Title: ahpD (Alkyl hydroperoxide reductase AhpD) in Mycobacterium tuberculosis

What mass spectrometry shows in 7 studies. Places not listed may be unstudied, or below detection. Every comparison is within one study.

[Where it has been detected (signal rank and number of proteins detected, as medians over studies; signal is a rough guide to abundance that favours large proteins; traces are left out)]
* cultured cells [rank 710 of 2300 (6 studies, 89 to 1700)]

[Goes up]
* corramycin (0.125x MIC, 5 d) vs DMSO, in Mycobacterium tuberculosis H37Ra cells grown in 7H9 medium with OADC: 2.1x (n=4)
* acid stress pH 4.5 vs pH 6.5, in cell lysate of Mycobacterium tuberculosis clinical isolate S169 cultures: 1.9x (n=3)